== Sus scrofa spermatogenesis associated 20 (SPATA20), mRNA. (SPATA20), Sus scrofa ==

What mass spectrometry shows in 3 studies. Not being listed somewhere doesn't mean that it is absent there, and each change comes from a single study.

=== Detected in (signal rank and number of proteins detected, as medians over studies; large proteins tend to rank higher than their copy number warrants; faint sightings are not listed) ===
* sperm — #560 of 1700 (1 study)
* sperm — #790 of 1800 (1 study)
* right ventricle — #2700 of 5000 (1 study)
* right atrium — #2800 of 5200 (1 study)
* left ventricle — #3000 of 5000 (1 study)
* left atrium — #3200 of 5200 (1 study)